Nucleotide and cofactor levels in liver of sedentary adult male F344 rats

Six-month-old male Fischer 344 rats acted as sedentary controls in an endurance exercise study. They spent short sessions on a stationary treadmill five days a week for eight weeks before their livers were collected. Liver powder was extracted, and nucleotides, related bases and nucleosides, and NAD and NADP cofactors were measured with a targeted triple-quadrupole assay.

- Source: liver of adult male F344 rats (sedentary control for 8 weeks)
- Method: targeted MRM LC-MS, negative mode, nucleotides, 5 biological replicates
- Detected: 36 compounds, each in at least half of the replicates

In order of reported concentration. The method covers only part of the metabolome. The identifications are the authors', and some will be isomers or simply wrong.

{"Rank": 1, "Compound": "ATP"}
{"Rank": 2, "Compound": "AMP"}
{"Rank": 3, "Compound": "ADP"}
{"Rank": 4, "Compound": "NAD+"}
{"Rank": 5, "Compound": "IMP"}
{"Rank": 6, "Compound": "UDP-galactose"}
{"Rank": 7, "Compound": "GMP"}
{"Rank": 8, "Compound": "GTP"}
{"Rank": 9, "Compound": "UMP"}
{"Rank": 10, "Compound": "NADP+"}
{"Rank": 11, "Compound": "NADPH"}
{"Rank": 12, "Compound": "GDP"}
{"Rank": 13, "Compound": "UTP"}
{"Rank": 14, "Compound": "UDP"}
{"Rank": 15, "Compound": "GDP-mannose"}
{"Rank": 16, "Compound": "S-AMP"}
{"Rank": 17, "Compound": "NADH"}
{"Rank": 18, "Compound": "Adenine"}
{"Rank": 19, "Compound": "CTP"}
{"Rank": 20, "Compound": "Hypoxanthine"}
{"Rank": 21, "Compound": "ADP-ribose"}
{"Rank": 22, "Compound": "CMP"}
{"Rank": 23, "Compound": "S-Adenosylhomocysteine"}
{"Rank": 24, "Compound": "NMN"}
{"Rank": 25, "Compound": "CDP"}
{"Rank": 26, "Compound": "Guanosine"}
{"Rank": 27, "Compound": "5'-Methylthioadenosine"}
{"Rank": 28, "Compound": "PRPP"}
{"Rank": 29, "Compound": "dCTP"}
{"Rank": 30, "Compound": "XMP"}
{"Rank": 31, "Compound": "Guanine"}
{"Rank": 32, "Compound": "ZMP"}
{"Rank": 33, "Compound": "dATP"}
{"Rank": 34, "Compound": "NaMN"}
{"Rank": 35, "Compound": "dTTP"}
{"Rank": 36, "Compound": "AICAR"}

ATP is the most abundant compound measured, followed by AMP, ADP, NAD+ and IMP. The sizeable IMP and AMP pools point to some adenine nucleotide breakdown, which in liver can happen within seconds of tissue removal. Deoxynucleotides are present only in trace amounts, consistent with a largely quiescent organ.